Cyp4b1 (Cytochrome P450 4B1) in Rattus norvegicus

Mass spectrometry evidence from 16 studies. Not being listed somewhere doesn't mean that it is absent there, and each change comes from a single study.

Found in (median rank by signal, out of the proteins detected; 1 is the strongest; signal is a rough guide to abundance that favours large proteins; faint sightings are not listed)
lung	#590 of 5100 (3 studies, 330 to 720)
heart	#2000 of 4400 (4 studies, 1600 to 3000)
heart left ventricle	#1800 of 3400 (1 study)
liver	#2700 of 4300 (4 studies, 2000 to 4400)
left ventricle	#3000 of 5400 (1 study)
right ventricle	#3200 of 5300 (1 study)
right atrium	#3300 of 5700 (1 study)
left atrium	#3900 of 5600 (1 study)
glomerulus	#4200 of 6200 (1 study)

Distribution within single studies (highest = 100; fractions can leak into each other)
lung 100, liver 3

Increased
angiotumoroid (tumor cells plus microvascular fragments) vs tumor cell spheroid [angiotumoroids of primary rat breast tumor cells co-cultured with adipose-derived microvascular fragments in low-attachment culture vs spheroids of primary rat breast tumor cells grown in low-attachment culture]: 8.3× (n=4)
angiotumoroid (tumor cells plus microvascular fragments) vs microvascular fragment spheroid [angiotumoroids of primary rat breast tumor cells co-cultured with adipose-derived microvascular fragments in low-attachment culture vs spheroids of rat adipose-derived microvascular fragments grown in low-attachment culture]: 2.7× (n=4)
NHE6 knockout vs wild type [hippocampus of 8.5-month-old male rats]: 1.5× (n=7)

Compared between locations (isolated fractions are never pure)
kidney vs lung [Rattus norvegicus]: 13× lower (n=8, technical repeats)
lung vs kidney [Rattus norvegicus]: 19× higher (n=4)